Title: ATP-binding cassette, sub-family E, member 1 (RHTO_06022), Rhodotorula toruloides

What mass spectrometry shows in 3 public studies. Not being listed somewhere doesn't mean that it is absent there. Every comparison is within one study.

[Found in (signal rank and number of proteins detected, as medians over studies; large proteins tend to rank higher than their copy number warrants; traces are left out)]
  cultured cells; #610 of 2800 (3 studies, 460 to 700)

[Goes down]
  120 h stationary phase vs 48 h exponential phase [Rhodotorula toruloides cells grown on xylose in batch bioreactors]: 2.4-fold (n=3)
  168 h late stationary phase vs 48 h exponential phase [Rhodotorula toruloides cells grown on xylose in batch bioreactors]: 2.8-fold (n=3)